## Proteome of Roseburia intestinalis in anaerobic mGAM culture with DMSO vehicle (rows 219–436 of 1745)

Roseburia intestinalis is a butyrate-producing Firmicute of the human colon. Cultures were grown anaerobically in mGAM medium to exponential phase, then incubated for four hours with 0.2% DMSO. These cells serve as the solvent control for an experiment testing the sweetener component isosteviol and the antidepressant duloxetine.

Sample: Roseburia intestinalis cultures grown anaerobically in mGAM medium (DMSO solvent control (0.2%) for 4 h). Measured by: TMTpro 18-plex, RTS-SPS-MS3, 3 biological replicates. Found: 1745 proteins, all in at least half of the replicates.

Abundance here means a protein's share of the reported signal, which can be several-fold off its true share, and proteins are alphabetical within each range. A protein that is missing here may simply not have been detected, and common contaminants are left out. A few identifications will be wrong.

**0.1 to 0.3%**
Ornithine carbamoyltransferase (argF)
Argininosuccinate lyase (argH)
Carbamoyl-phosphate synthase small chain (carA)
Protein-glutamate O-methyltransferase (cheR)
ATP-dependent Clp protease, ATP-binding subunit ClpX (clpX)
Flagellar M-ring protein FliF (fliF)
Flagellar motor switch protein FliG (fliG)
Flagellar assembly factor FliW (fliW)
Ribosome-recycling factor (frr)
Cell division protein FtsZ (ftsZ)
Alpha-1,4 glucan phosphorylase (glgP)
Glutamine--fructose-6-phosphate aminotransferase [isomerizing] (glmS)
Glutamine--tRNA ligase (glnS)
Glutamate--tRNA ligase (gltX)
Co-chaperonin GroES (groS)
DNA gyrase subunit A (gyrA)
33 kDa chaperonin (hslO)
Hydrogenase maturation GTPase HydF (hydF)
Iron-only hydrogenase maturation rSAM protein HydG (hydG)
Isoleucine--tRNA ligase (ileS)
Acetolactate synthase (ilvB)
Translation initiation factor IF-1 (infA)
Transcription antitermination protein NusB (nusB)
Transcription termination/antitermination protein NusG (nusG)
ATP-dependent DNA helicase (pcrA)
Oligoendopeptidase F (pepF)
Beta-phosphoglucomutase (pgmB)
Phenylalanine--tRNA ligase alpha subunit (pheS)
Nicotinate phosphoribosyltransferase (pncB)
UDP-N-acetylglucosamine 4,6-dehydratase (pseB)
Adenylosuccinate synthetase (purA)
Ribonuclease J (rnj)
Ribonuclease Y (rny)
Penicillin-binding protein 1A (ROSINTL182_05076)
Tetratricopeptide repeat protein (ROSINTL182_05258)
ABC transporter, ATP-binding protein (ROSINTL182_05507)
HDOD domain protein (ROSINTL182_05524)
Bifunctional UDP-glucuronic acid decarboxylase/UDP-4-amino-4-deoxy-L-arabinose formyltransferase domain protein (ROSINTL182_05604)
FliD_C domain-containing protein (ROSINTL182_05621)
Uncharacterized protein (ROSINTL182_05625)
Alpha amylase, catalytic domain protein (ROSINTL182_05725)
Aminotransferase/MSMEI_6121 (ROSINTL182_05733)
Cell envelope-like function transcriptional attenuator common domain protein (ROSINTL182_05740)
Glycosyltransferase, group 2 family protein (ROSINTL182_05744)
UDP-glucose 6-dehydrogenase (ROSINTL182_05747)
ABC transporter, ATP-binding protein (ROSINTL182_05800)
DAK2 domain fusion protein YloV (ROSINTL182_05900)
Citrate synthase (ROSINTL182_06012)
Oxidoreductase NAD-binding domain protein (ROSINTL182_06042)
Methyl-accepting chemotaxis protein signaling domain protein (ROSINTL182_06056)
DHHA1 domain protein (ROSINTL182_06057)
Amidohydrolase family protein (ROSINTL182_06061)
Dynamin_N domain-containing protein (ROSINTL182_06097)
AIM24 family protein (ROSINTL182_06120)
Uncharacterized protein (ROSINTL182_06154)
SseB domain-containing protein (ROSINTL182_06208)
Repeat protein (ROSINTL182_06253)
S1 RNA binding domain protein (ROSINTL182_06368)
HAD hydrolase, family IA, variant 1 (ROSINTL182_06377)
Fibronectin type III domain protein (ROSINTL182_06541)
Chain length determinant protein (ROSINTL182_06572)
Aspartokinase (ROSINTL182_06614)
Bacterial group 2 Ig-like protein (ROSINTL182_06747)
DUF2961 domain-containing protein (ROSINTL182_06825)
Beta-lactamase (ROSINTL182_06826)
DEAD/DEAH box helicase (ROSINTL182_06956)
N-acetyl sugar amidotransferase (ROSINTL182_07250)
Flagellin (ROSINTL182_07256)
Uncharacterized protein (ROSINTL182_07362)
Aminotransferase, class I/II (ROSINTL182_07594)
Membrane protein insertase, YidC/Oxa1 family (ROSINTL182_07648)
Fibronectin type III domain protein (ROSINTL182_07702)
60 kDa chaperonin (ROSINTL182_07739)
ABC transporter, ATP-binding protein (ROSINTL182_07886)
Biotin-requiring enzyme (ROSINTL182_07988)
Phosphoribosylformylglycinamidine synthase (ROSINTL182_08040)
Ribonuclease B OB domain protein (ROSINTL182_08071)
Aldehyde oxidase and xanthine dehydrogenase, molybdopterin binding domain protein (ROSINTL182_08230)
Twitching motility protein PilT (ROSINTL182_08258)
Alcohol dehydrogenase, iron-dependent (ROSINTL182_08423)
Threonine/alanine tRNA ligase second additional domain protein (ROSINTL182_08529)
Copper-exporting P-type ATPase (ROSINTL182_08612)
Methyl-accepting chemotaxis protein signaling domain protein (ROSINTL182_08667)
Cysteine desulfurase (ROSINTL182_08801)
Alpha amylase, catalytic domain protein (ROSINTL182_08825)
DUF815 domain-containing protein (ROSINTL182_08845)
ABC transporter, solute-binding protein (ROSINTL182_08883)
ABC transporter, permease protein (ROSINTL182_08886)
Uncharacterized protein (ROSINTL182_08895)
Elongation factor G (ROSINTL182_08964)
Carbohydrate diacid regulator (ROSINTL182_08990)
ABC transporter, ATP-binding protein (ROSINTL182_09002)
DUF2225 domain-containing protein (ROSINTL182_09053)
Non-specific serine/threonine protein kinase (ROSINTL182_09184)
Isocitrate dehydrogenase (ROSINTL182_09303)
Folate transporter FolT (ROSINTL182_09418)
50S ribosomal protein L6 (rplF)
50S ribosomal protein L16 (rplP)
50S ribosomal protein L18 (rplR)
50S ribosomal protein L29 (rpmC)
50S ribosomal protein L32 (rpmF)
DNA-directed RNA polymerase subunit alpha (rpoA)
RNA polymerase sigma factor SigA (rpoD)
30S ribosomal protein S9 (rpsI)
30S ribosomal protein S13 (rpsM)
30S ribosomal protein S16 (rpsP)
23S rRNA (Uracil-5-)-methyltransferase RumA (rumA)
Phosphoserine aminotransferase (serC)
50S ribosomal subunit assembly factor BipA (typA)
Xanthine phosphoribosyltransferase (xpt)

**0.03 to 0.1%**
Multifunctional fusion protein (accD)
Shikimate kinase (aroK)
ATP synthase subunit delta (atpH)
Carbamoyl-phosphate synthase large chain (carB)
GTPase Obg (cgtA)
Translational regulator CsrA (csrA)
GTPase Era (era)
3-oxoacyl-[acyl-carrier-protein] synthase 2 (fabF)
Rqc2 homolog RqcH (FbpA)
GDP-L-fucose synthase (fcl)
Flagellar motor switch protein FliN (fliN)
Cell division protein FtsA (ftsA)
UDP-glucose 4-epimerase (galE)
Serine hydroxymethyltransferase (glyA)
GDP-mannose 4,6-dehydratase (gmd)
Coproporphyrinogen dehydrogenase HemZ (hemZ)
HPr kinase/phosphorylase (hprK)
Dihydroxy-acid dehydratase (ilvD)
Branched-chain-amino-acid transaminase (ilvE)
Acetolactate synthase (ilvN)
2-isopropylmalate synthase (leuA)
DNA ligase (ligA)
4-alpha-glucanotransferase (malQ)
Methylenetetrahydrofolate reductase (metF)
Methionine--tRNA ligase (metG)
Methylglyoxal synthase (mgsA)
UDP-N-acetylmuramoyl-L-alanyl-D-glutamate--2,6-diaminopimelate ligase (murE)
UDP-N-acetyl-alpha-D-muramoyl-L-alanyl-L-glutamate epimerase (murL)
Anaerobic ribonucleoside-triphosphate reductase (nrdD)
4-phosphoerythronate dehydrogenase (pdxB)
Pyridoxal 5'-phosphate synthase subunit PdxS (pdxS)
Phenylalanine--tRNA ligase beta subunit (pheT)
Adenylosuccinate lyase (purB)
Pyruvate kinase (pyk)
Orotidine 5'-phosphate decarboxylase (pyrF)
CTP synthase (glutamine hydrolyzing) (pyrG)
dITP/XTP pyrophosphatase (rdgB)
Protein RecA (recA)
Glucose-1-phosphate cytidylyltransferase (rfbF)
Ion-translocating oxidoreductase complex subunit B (rnfB)
Nucleoid-associated protein NdpA (ROSINTL182_05003)
M18 family aminopeptidase (ROSINTL182_05102)
Uncharacterized protein (ROSINTL182_05143)
Flagellar hook-associated protein 2 C-terminal domain-containing protein (ROSINTL182_05217)
5'-nucleotidase, C-terminal domain protein (ROSINTL182_05267)
Subtilin biosynthesis sensor protein SpaK (ROSINTL182_05308)
DNA-directed DNA polymerase (ROSINTL182_05446)
Glycosyltransferase, group 1 family protein (ROSINTL182_05607)
Putative mannose-1-phosphate guanylyltransferase/mannose-6-phosphate isomerase (ROSINTL182_05752)
Lipoprotein YerB (ROSINTL182_05774)
Methyltranfer_dom domain-containing protein (ROSINTL182_05783)
ABC transporter, ATP-binding protein (ROSINTL182_05792)
Sodium pump decarboxylase, gamma subunit (ROSINTL182_05809)
Oxidoreductase, short chain dehydrogenase/reductase family protein (ROSINTL182_05884)
Fibronectin type III domain protein (ROSINTL182_05897)
ATPase (ROSINTL182_05931)
E1-E2 ATPase (ROSINTL182_06040)
LUD_dom domain-containing protein (ROSINTL182_06052)
Toxic anion resistance protein TelA (ROSINTL182_06115)
Six-Cys-in-45 modification radical SAM protein (ROSINTL182_06322)
DHHA1 domain protein (ROSINTL182_06376)
DNA polymerase III subunit delta' (ROSINTL182_06451)
PSP1 C-terminal domain protein (ROSINTL182_06452)
Glycosyltransferase, group 2 family (ROSINTL182_06522)
Putative 2-C-methyl-D-erythritol 4-phosphate cytidylyltransferase (ROSINTL182_06544)
YbbR-like protein (ROSINTL182_06584)
Glycosyl hydrolase family 38 N-terminal domain protein (ROSINTL182_06672)
ABC transporter, solute-binding protein (ROSINTL182_06677)
Periplasmic binding protein (ROSINTL182_06688)
Malic enzyme, NAD binding domain protein (ROSINTL182_06812)
Pyridine nucleotide-disulfide oxidoreductase (ROSINTL182_06836)
3-IPM-DH (ROSINTL182_06888)
zinc_ribbon_2 domain-containing protein (ROSINTL182_07015)
Methyl-accepting chemotaxis protein signaling domain protein (ROSINTL182_07075)
Radical SAM domain protein (ROSINTL182_07240)
IGP synthase cyclase subunit (ROSINTL182_07248)
Putative flagellar biosynthesis protein FlhA (ROSINTL182_07375)
AB hydrolase-1 domain-containing protein (ROSINTL182_07653)
Glycosyl hydrolase family 3 N-terminal domain protein (ROSINTL182_07684)
ABC transporter, ATP-binding protein (ROSINTL182_07832)
Carboxyl transferase domain protein (ROSINTL182_07990)
Glycosyl hydrolase, family 43 (ROSINTL182_08117)
Glycosyl hydrolase family 3 C-terminal domain protein (ROSINTL182_08202)
Membrane-associated protease 1 (ROSINTL182_08301)
DUF975 family protein (ROSINTL182_08315)
Fibronectin type III domain protein (ROSINTL182_08398)
Hsp90 protein (ROSINTL182_08424)
Pyruvate phosphate dikinase, PEP/pyruvate binding domain protein (ROSINTL182_08432)
Creatinase (ROSINTL182_08485)
Tex-like protein N-terminal domain protein (ROSINTL182_08539)
ABC transporter, ATP-binding protein (ROSINTL182_08754)
Bifunctional chorismate mutase/prephenate dehydratase (ROSINTL182_08844)
CheW-like protein (ROSINTL182_08852)
Pyridine nucleotide-disulfide oxidoreductase (ROSINTL182_08874)
Class II glutamine amidotransferase (ROSINTL182_08981)
M42 glutamyl aminopeptidase (ROSINTL182_09022)
TOBE domain protein (ROSINTL182_09026)
ABC transporter, substrate-binding protein, family 5 (ROSINTL182_09050)
CLI_3235-class bacteriocin maturation radical SAM enzyme (ROSINTL182_09433)
50S ribosomal protein L23 (rplW)
50S ribosomal protein L24 (rplX)
50S ribosomal protein L30 (rpmD)
30S ribosomal protein S17 (rpsQ)
30S ribosomal protein S20 (rpsT)
Protein translocase subunit SecA (secA)
Probable tRNA sulfurtransferase (thiI)
Excinuclease ABC, A subunit (uvrA)
Uronate isomerase (uxaC)